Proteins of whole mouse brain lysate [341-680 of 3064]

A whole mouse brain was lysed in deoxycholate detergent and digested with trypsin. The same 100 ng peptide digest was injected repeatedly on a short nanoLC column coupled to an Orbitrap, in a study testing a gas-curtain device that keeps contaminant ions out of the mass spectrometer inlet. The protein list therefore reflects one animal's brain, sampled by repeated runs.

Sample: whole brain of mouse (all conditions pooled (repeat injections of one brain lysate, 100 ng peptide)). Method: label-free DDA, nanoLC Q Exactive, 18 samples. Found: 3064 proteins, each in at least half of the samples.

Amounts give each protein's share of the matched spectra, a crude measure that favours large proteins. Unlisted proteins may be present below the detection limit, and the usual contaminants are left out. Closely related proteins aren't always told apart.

Rank	Symbol	Name	Share (ppm)
341	Cct5	T-complex protein 1 subunit epsilon	660
342	Prkar2b	cAMP-dependent protein kinase type II-beta regulatory subunit	660
343	Septin3	Neuronal-specific septin-3	660
344	Eprs1	Bifunctional glutamate/proline--tRNA ligase	660
345	Clip2	CAP-Gly domain-containing linker protein 2	660
346	Palm	Paralemmin-1	650
347	Sod1	Superoxide dismutase [Cu-Zn]	650
348	Iqsec1	IQ motif and SEC7 domain-containing protein 1	650
349	Pdcd6ip	Programmed cell death 6-interacting protein	650
350	Gpm6a	Neuronal membrane glycoprotein M6-a	650
351	Dctn2	Dynactin subunit 2	650
352	Cpne6	Copine-6	640
353	Lmnb2	Lamin-B2	640
354	Ndufa9	NADH dehydrogenase [ubiquinone] 1 alpha subcomplex subunit 9, mitochondrial	640
355	Akr1a1	Aldo-keto reductase family 1 member A1	640
356	Efhd2	EF-hand domain-containing protein D2	640
357	Hnrnpu	Heterogeneous nuclear ribonucleoprotein U	640
358	Sv2a	Synaptic vesicle glycoprotein 2A	640
359	Actr3	Actin-related protein 3	640
360	Mpp2	MAGUK p55 subfamily member 2	640
361	Ndufs2	NADH dehydrogenase [ubiquinone] iron-sulfur protein 2, mitochondrial	640
362	Lasp1	LIM and SH3 domain protein 1	640
363	Cct7	T-complex protein 1 subunit eta	640
364	Ndufa10	NADH dehydrogenase [ubiquinone] 1 alpha subcomplex subunit 10, mitochondrial	630
365	Pitpna	Phosphatidylinositol transfer protein alpha isoform	630
366	Sfpq	Splicing factor, proline- and glutamine-rich	630
367	Stx1a	Syntaxin-1A	630
368	Dclk1	Serine/threonine-protein kinase DCLK1	630
369	Cbr1	Carbonyl reductase [NADPH] 1	620
370	Napg	Gamma-soluble NSF attachment protein	620
371	Prdx2	Peroxiredoxin-2	620
372	Slc8a2	Sodium/calcium exchanger 2	620
373	Hnrnph1	Heterogeneous nuclear ribonucleoprotein H	620
374	Gphn	Gephyrin	620
375	Caskin1	Caskin-1	610
376	Ddx5	Probable ATP-dependent RNA helicase DDX5	610
377	Sh3glb2	Endophilin-B2	610
378	Ogt	UDP-N-acetylglucosamine--peptide N-acetylglucosaminyltransferase 110 kDa subunit	610
379	Actr2	Actin-related protein 2	610
380	Ppfia3	Liprin-alpha-3	610
381	Acsbg1	Long-chain-fatty-acid--CoA ligase ACSBG1	600
382	Cap2	Adenylyl cyclase-associated protein 2	600
383	Akap5	A-kinase anchor protein 5	600
384	Pabpc1	Polyadenylate-binding protein 1	600
385	Csrp1	Cysteine and glycine-rich protein 1	600
386	Tppp	Tubulin polymerization-promoting protein	600
387	Psip1	PC4 and SFRS1-interacting protein	600
388	Uqcrfs1	Cytochrome b-c1 complex subunit Rieske, mitochondrial	600
389	Otub1	Ubiquitin thioesterase OTUB1	600
390	Ywhah	14-3-3 protein eta	600
391	Rock2	Rho-associated protein kinase 2	590
392	Ncl	Nucleolin	590
393	Rab7a	Ras-related protein Rab-7a	590
394	Cct6a	T-complex protein 1 subunit zeta	590
395	Cntnap1	Contactin-associated protein 1	590
396	Ppid	Peptidyl-prolyl cis-trans isomerase D	580
397	Rab1a	Ras-related protein Rab-1A	580
398	Shank1	SH3 and multiple ankyrin repeat domains protein 1	580
399	Dpysl5	Dihydropyrimidinase-related protein 5	580
400	Ganab	Neutral alpha-glucosidase AB	580
401	Vdac2	Non-selective voltage-gated ion channel VDAC2	580
402	Hnrnpm	Heterogeneous nuclear ribonucleoprotein M	580
403	Pls3	Plastin-3	580
404	Lap3	Cytosol aminopeptidase	580
405	Psd3	PH and SEC7 domain-containing protein 3	580
406	H1-3	Histone H1.3	580
407	Dstn	Destrin	570
408	Sod2	Superoxide dismutase [Mn], mitochondrial	570
409	Synpo	Synaptopodin	570
410	Cplx1	Complexin-1	570
411	Tpp2	Tripeptidyl-peptidase 2	570
412	Hadhb	Trifunctional enzyme subunit beta, mitochondrial	570
413	Atp1b2	Sodium/potassium-transporting ATPase subunit beta-2	570
414	Ube2o	(E3-independent) E2 ubiquitin-conjugating enzyme UBE2O	570
415	Napa	Alpha-soluble NSF attachment protein	570
416	Cadm3	Cell adhesion molecule 3	570
417	Gatd3	Glutamine amidotransferase-like class 1 domain-containing protein 3, mitochondrial	570
418	Arf1	ADP-ribosylation factor 1	570
419	Ezr	Ezrin	570
420	Capn2	Calpain-2 catalytic subunit	570
421	Hnrnpa1	Heterogeneous nuclear ribonucleoprotein A1	570
422	Dync1li1	Cytoplasmic dynein 1 light intermediate chain 1	560
423	Stmn1	Stathmin	560
424	Yars1	Tyrosine--tRNA ligase, cytoplasmic	560
425	Iars2	Isoleucine--tRNA ligase, mitochondrial	560
426	Atp6v0d1	V-type proton ATPase subunit d 1	560
427	Dbnl	Drebrin-like protein	560
428	Cyrib	CYFIP-related Rac1 interactor B	560
429	Cndp2	Cytosolic non-specific dipeptidase	560
430	Rab2a	Ras-related protein Rab-2A	560
431	Etfa	Electron transfer flavoprotein subunit alpha, mitochondrial	560
432	Ndufv2	NADH dehydrogenase [ubiquinone] flavoprotein 2, mitochondrial	560
433	Atp6v1g2	V-type proton ATPase subunit G 2	550
434	Eif4a2	Eukaryotic initiation factor 4A-II	550
435	Hspe1	10 kDa heat shock protein, mitochondrial	550
436	Hmgb1	High mobility group protein B1	550
437	Ndufa8	NADH dehydrogenase [ubiquinone] 1 alpha subcomplex subunit 8	550
438	Vapa	Vesicle-associated membrane protein-associated protein A	550
439	Park7	Parkinson disease protein 7 homolog	550
440	Flot2	Flotillin-2	550
441	Pgm2l1	Glucose 1,6-bisphosphate synthase	550
442	Ddb1	DNA damage-binding protein 1	550
443	Eef1a1	Elongation factor 1-alpha 1	550
444	Khsrp	Far upstream element-binding protein 2	540
445	Ryr2	Ryanodine receptor 2	540
446	Idh3g	Isocitrate dehydrogenase [NAD] subunit gamma 1, mitochondrial	540
447	Rpl4	Large ribosomal subunit protein uL4	540
448	Aldh1a1	Aldehyde dehydrogenase 1A1	540
449	Hnrnpl	Heterogeneous nuclear ribonucleoprotein L	540
450	Kif21a	Kinesin-like protein KIF21A	540
451	Sgip1	SH3-containing GRB2-like protein 3-interacting protein 1	540
452	Ppp3r1	Calcineurin subunit B type 1	540
453	Coro1a	Coronin-1A	540
454	Aldh2	Aldehyde dehydrogenase, mitochondrial	540
455	Atic	Bifunctional purine biosynthesis protein ATIC	530
456	Psat1	Phosphoserine aminotransferase	530
457	Xpo1	Exportin-1	530
458	Ddx1	ATP-dependent RNA helicase DDX1	530
459	Ddx3x	ATP-dependent RNA helicase DDX3X	530
460	Ap3d1	AP-3 complex subunit delta-1	530
461	Rab14	Ras-related protein Rab-14	530
462	Aldh7a1	Alpha-aminoadipic semialdehyde dehydrogenase	530
463	Arpc1a	Actin-related protein 2/3 complex subunit 1A	530
464	Ndufs3	NADH dehydrogenase [ubiquinone] iron-sulfur protein 3, mitochondrial	530
465	Coro2b	Coronin-2B	520
466	Cend1	Cell cycle exit and neuronal differentiation protein 1	520
467	Phgdh	D-3-phosphoglycerate dehydrogenase	520
468	Eps15l1	Epidermal growth factor receptor substrate 15-like 1	520
469	Akr1b1	Aldo-keto reductase family 1 member B1	520
470	Pfkl	ATP-dependent 6-phosphofructokinase, liver type	520
471	Cse1l	Exportin-2	520
472	Pdxk	Pyridoxal kinase	520
473	Dlst	Dihydrolipoyllysine-residue succinyltransferase component of 2-oxoglutarate dehydrogenase complex, mitochondrial	520
474	Ap1b1	AP-1 complex subunit beta-1	520
475	Cox5b	Cytochrome c oxidase subunit 5B, mitochondrial	510
476	Prkce	Protein kinase C epsilon type	510
477	Psma1	Proteasome subunit alpha type-1	510
478	Nbea	Neurobeachin	510
479	Gnaq	Guanine nucleotide-binding protein G(q) subunit alpha	510
480	Coro1c	Coronin-1C	510
481	Hnrnpd	Heterogeneous nuclear ribonucleoprotein D0	510
482	Hnrnpul2	Heterogeneous nuclear ribonucleoprotein U-like protein 2	510
483	Septin9	Septin-9	510
484	Adam22	Disintegrin and metalloproteinase domain-containing protein 22	510
485	Septin8	Septin-8	510
486	Acaa2	3-ketoacyl-CoA thiolase, mitochondrial	510
487	Slc12a2	Solute carrier family 12 member 2	500
488	Uso1	General vesicular transport factor p115	500
489	G6pdx	Glucose-6-phosphate 1-dehydrogenase X	500
490	Bdh1	D-beta-hydroxybutyrate dehydrogenase, mitochondrial	500
491	Ppp2cb	Serine/threonine-protein phosphatase 2A catalytic subunit beta isoform	500
492	Ppp1r9b	Neurabin-2	500
493	Pip5k1c	Phosphatidylinositol 4-phosphate 5-kinase type-1 gamma	500
494	Gnai2	Guanine nucleotide-binding protein G(i) subunit alpha-2	500
495	Gmps	GMP synthase [glutamine-hydrolyzing]	500
496	Afg3l2	Mitochondrial inner membrane m-AAA protease component AFG3L2	500
497	Slc25a11	Mitochondrial 2-oxoglutarate/malate carrier protein	500
498	Mthfd1	C-1-tetrahydrofolate synthase, cytoplasmic	500
499	Glod4	Glyoxalase domain-containing protein 4	500
500	Atp5pb	ATP synthase peripheral stalk subunit b, mitochondrial	490
501	Spr	Sepiapterin reductase	490
502	Slc25a22	Mitochondrial glutamate carrier 1	490
503	Rps27a	Ubiquitin-ribosomal protein eS31 fusion protein	490
504	Letm1	Mitochondrial proton/calcium exchanger protein	490
505	Ppa1	Inorganic pyrophosphatase	490
506	Asrgl1	Isoaspartyl peptidase/L-asparaginase	490
507	Echs1	Enoyl-CoA hydratase, mitochondrial	490
508	Psmc3	26S proteasome regulatory subunit 6A	490
509	Mapre3	Microtubule-associated protein RP/EB family member 3	490
510	Arpc2	Actin-related protein 2/3 complex subunit 2	490
511	Sbf1	Myotubularin-related protein 5	490
512	Fkbp1a	Peptidyl-prolyl cis-trans isomerase FKBP1A	490
513	Rab3c	Ras-related protein Rab-3C	490
514	Scn2a	Sodium channel protein type 2 subunit alpha	490
515	Sars1	Serine--tRNA ligase, cytoplasmic	490
516	Shank2	SH3 and multiple ankyrin repeat domains protein 2	490
517	Syp	Synaptophysin	490
518	Gstp1	Glutathione S-transferase P 1	480
519	Cdc42	Cell division control protein 42 homolog	480
520	Usp14	Ubiquitin carboxyl-terminal hydrolase 14	480
521	Gnaz	Guanine nucleotide-binding protein G(z) subunit alpha	480
522	Add3	Gamma-adducin	480
523	Erc2	ERC protein 2	480
524	Crym	Ketimine reductase mu-crystallin	480
525	Ank1	Ankyrin-1	470
526	Apoe	Apolipoprotein E	470
527	Rtcb	RNA-splicing ligase RtcB homolog	470
528	Dlg1	Disks large homolog 1	470
529	Dlg3	Disks large homolog 3	470
530	Pip4k2b	Phosphatidylinositol 5-phosphate 4-kinase type-2 beta	470
531	Ckap5	Cytoskeleton-associated protein 5	470
532	Snca	Alpha-synuclein	470
533	Tom1l2	TOM1-like protein 2	470
534	Arhgdia	Rho GDP-dissociation inhibitor 1	470
535	Cops4	COP9 signalosome complex subunit 4	470
536	Fth1	Ferritin heavy chain	470
537	Rasal1	RasGAP-activating-like protein 1	470
538	Cltb	Clathrin light chain B	470
539	Ppp5c	Serine/threonine-protein phosphatase 5	470
540	Rbmxl1	RNA binding motif protein, X-linked-like-1	460
541	Bcas1	Breast carcinoma-amplified sequence 1 homolog	460
542	Actn2	Alpha-actinin-2	460
543	Actr1a	Alpha-centractin	460
544	Bpnt1	3'(2'),5'-bisphosphate nucleotidase 1	460
545	Ptprz1	Receptor-type tyrosine-protein phosphatase zeta	460
546	Dpp6	A-type potassium channel modulatory protein DPP6	460
547	Ndufa12	NADH dehydrogenase [ubiquinone] 1 alpha subcomplex subunit 12	460
548	Kif1a	Kinesin-like protein KIF1A	460
549	Rps3	Small ribosomal subunit protein uS3	460
550	Sugt1	Protein SGT1 homolog	460
551	Atl1	Atlastin-1	460
552	Clic4	Chloride intracellular channel protein 4	460
553	Capza2	F-actin-capping protein subunit alpha-2	450
554	Cul3	Cullin-3	450
555	Dhx9	ATP-dependent RNA helicase A	450
556	Hapln1	Hyaluronan and proteoglycan link protein 1	450
557	Ppp1r7	Protein phosphatase 1 regulatory subunit 7	450
558	Vat1l	Synaptic vesicle membrane protein VAT-1 homolog-like	450
559	Snd1	Staphylococcal nuclease domain-containing protein 1	450
560	Eif5a	Eukaryotic translation initiation factor 5A-1	450
561	Anp32a	Acidic leucine-rich nuclear phosphoprotein 32 family member A	450
562	Ddx39b	Spliceosome RNA helicase Ddx39b	450
563	Cryab	Alpha-crystallin B chain	450
564	Igsf8	Immunoglobulin superfamily member 8	450
565	Git1	ARF GTPase-activating protein GIT1	450
566	Lgi1	Leucine-rich glioma-inactivated protein 1	450
567	Pea15	Astrocytic phosphoprotein PEA-15	450
568	Trim2	Tripartite motif-containing protein 2	440
569	Ptpn11	Tyrosine-protein phosphatase non-receptor type 11	440
570	Fabp5	Fatty acid-binding protein 5	440
571	Camk4	Calcium/calmodulin-dependent protein kinase type IV	440
572	Hprt1	Hypoxanthine-guanine phosphoribosyltransferase	440
573	Hspa1b	Heat shock 70 kDa protein 1B	440
574	Pcca	Propionyl-CoA carboxylase alpha chain, mitochondrial	440
575	Syncrip	Heterogeneous nuclear ribonucleoprotein Q	440
576	Psmc2	26S proteasome regulatory subunit 7	440
577	Ptprd	Receptor-type tyrosine-protein phosphatase delta	440
578	Samm50	Sorting and assembly machinery component 50 homolog	440
579	Psmd1	26S proteasome non-ATPase regulatory subunit 1	440
580	Kcnab2	Voltage-gated potassium channel subunit beta-2	440
581	Uqcrb	Cytochrome b-c1 complex subunit 7	440
582	Vcan	Versican core protein	440
583	Mecp2	Methyl-CpG-binding protein 2	440
584	Rap1a	Ras-related protein Rap-1A	440
585	Maob	Amine oxidase [flavin-containing] B	440
586	Eif4b	Eukaryotic translation initiation factor 4B	440
587	L1cam	Neural cell adhesion molecule L1	440
588	Atp8a1	Phospholipid-transporting ATPase IA	440
589	Acot7	Cytosolic acyl coenzyme A thioester hydrolase	440
590	Ube2n	Ubiquitin-conjugating enzyme E2 N	440
591	Apoa1	Apolipoprotein A-I	440
592	Rpsa	Small ribosomal subunit protein uS2	430
593	Pafah1b1	Platelet-activating factor acetylhydrolase IB subunit beta	430
594	Psap	Prosaposin	430
595	Nsfl1c	NSFL1 cofactor p47	430
596	Csnk2a1	Casein kinase II subunit alpha	430
597	Ctsd	Cathepsin D	430
598	Psmd11	26S proteasome non-ATPase regulatory subunit 11	430
599	Fkbp4	Peptidyl-prolyl cis-trans isomerase FKBP4	430
600	Klc1	Kinesin light chain 1	430
601	Cntnap2	Contactin-associated protein-like 2	430
602	Opcml	Opioid binding protein/cell adhesion molecule-like	430
603	Wars1	Tryptophan--tRNA ligase, cytoplasmic	430
604	Acadl	Long-chain specific acyl-CoA dehydrogenase, mitochondrial	430
605	Phb2	Prohibitin-2	420
606	Grb2	Growth factor receptor-bound protein 2	420
607	Ppm1a	Protein phosphatase 1A	420
608	Lancl2	LanC-like protein 2	420
609	Taldo1	Transaldolase	420
610	Pacs1	Phosphofurin acidic cluster sorting protein 1	420
611	Marcks	Myristoylated alanine-rich C-kinase substrate	420
612	Rap1gap	Rap1 GTPase-activating protein 1	420
613	Eea1	Early endosome antigen 1	420
614	Vdac3	Non-selective voltage-gated ion channel VDAC3	420
615	Kiaa0513	Uncharacterized protein KIAA0513	420
616	Pdhx	Pyruvate dehydrogenase protein X component, mitochondrial	420
617	Hp1bp3	Heterochromatin protein 1-binding protein 3	420
618	Rps3a	Small ribosomal subunit protein eS1	420
619	Nebl	LIM zinc-binding domain-containing Nebulette	420
620	Flna	Filamin-A	420
621	Pgp	Glycerol-3-phosphate phosphatase	420
622	Cadm4	Cell adhesion molecule 4	420
623	Etfdh	Electron transfer flavoprotein-ubiquinone oxidoreductase, mitochondrial	410
624	Pdxp	Chronophin	410
625	Prkacb	cAMP-dependent protein kinase catalytic subunit beta	410
626	Atp5if1	ATPase inhibitor, mitochondrial	410
627	Cadm2	Cell adhesion molecule 2	410
628	Rps4x	Small ribosomal subunit protein eS4	410
629	Shank3	SH3 and multiple ankyrin repeat domains protein 3	410
630	Rps2	Small ribosomal subunit protein uS5	410
631	Glo1	Lactoylglutathione lyase	410
632	Ppp1r1b	Protein phosphatase 1 regulatory subunit 1B	410
633	Pcmt1	Protein-L-isoaspartate(D-aspartate) O-methyltransferase	410
634	Cmpk1	UMP-CMP kinase	410
635	Ppp2r5d	Serine/threonine-protein phosphatase 2A 56 kDa regulatory subunit	410
636	Gpr158	Metabotropic glycine receptor	410
637	Nherf1	Na(+)/H(+) exchange regulatory cofactor NHE-RF1	410
638	Pals2	Protein PALS2	410
639	Abi1	Abl interactor 1	400
640	Me1	NADP-dependent malic enzyme	400
641	Cisd1	CDGSH iron-sulfur domain-containing protein 1	400
642	Atp5pf	ATP synthase peripheral stalk subunit F6, mitochondrial	400
643	Ddt	D-dopachrome decarboxylase	400
644	Lonp1	Lon protease homolog, mitochondrial	400
645	Dbi	Acyl-CoA-binding protein	400
646	Snap47	Synaptosomal-associated protein 47	400
647	Icam5	Intercellular adhesion molecule 5	400
648	Flot1	Flotillin-1	400
649	Myo1d	Unconventional myosin-Id	400
650	Tceal5	Transcription elongation factor A protein-like 5	400
651	Rab11b	Ras-related protein Rab-11B	400
652	Thy1	Thy-1 membrane glycoprotein	400
653	Dars1	Aspartate--tRNA ligase, cytoplasmic	400
654	Psmc5	26S proteasome regulatory subunit 8	400
655	Plcb4	1-phosphatidylinositol 4,5-bisphosphate phosphodiesterase	400
656	Myl6	Myosin light polypeptide 6	400
657	Septin4	Septin-4	400
658	Slc32a1	Vesicular inhibitory amino acid transporter	400
659	Mtcl3	Microtubule cross-linking factor 3	390
660	Ola1	Obg-like ATPase 1	390
661	Rpl6	Large ribosomal subunit protein eL6	390
662	Rac1	Ras-related C3 botulinum toxin substrate 1	390
663	Rplp0	Large ribosomal subunit protein uL10	390
664	Dpp10	Inactive dipeptidyl peptidase 10	390
665	Ntm	Neurotrimin	390
666	Rpn1	Dolichyl-diphosphooligosaccharide--protein glycosyltransferase subunit 1	390
667	Lin7a	Protein lin-7 homolog A	390
668	Relch	RAB11-binding protein RELCH	390
669	Rpl7a	Large ribosomal subunit protein eL8	390
670	Ablim1	Actin-binding LIM protein 1	390
671	St13	Hsc70-interacting protein	390
672	Grhpr	Glyoxylate reductase/hydroxypyruvate reductase	390
673	Pccb	Propionyl-CoA carboxylase beta chain, mitochondrial	390
674	Gpm6b	Neuronal membrane glycoprotein M6-b	380
675	Ppa2	Inorganic pyrophosphatase 2, mitochondrial	380
676	Pdia4	Protein disulfide-isomerase A4	380
677	Pde1b	Dual specificity calcium/calmodulin-dependent 3',5'-cyclic nucleotide phosphodiesterase 1B	380
678	Ndufb9	NADH dehydrogenase [ubiquinone] 1 beta subcomplex subunit 9	380
679	Pfn1	Profilin-1	380
680	Ncam2	Neural cell adhesion molecule 2	380